DamX-related protein (VC_A0573), Vibrio cholerae [Q9KM16]

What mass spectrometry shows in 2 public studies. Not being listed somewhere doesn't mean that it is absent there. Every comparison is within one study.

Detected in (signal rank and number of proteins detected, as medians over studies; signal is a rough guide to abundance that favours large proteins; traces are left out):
- cultured cells  rank 340 of 2200 (1 study)

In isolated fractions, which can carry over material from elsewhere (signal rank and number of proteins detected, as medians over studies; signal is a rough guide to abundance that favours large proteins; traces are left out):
- cultured cells, membranes  rank 280 of 1700 (1 study)

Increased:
- rpoN knockout vs wild type [Vibrio cholerae cells]: 1.4x (n=4)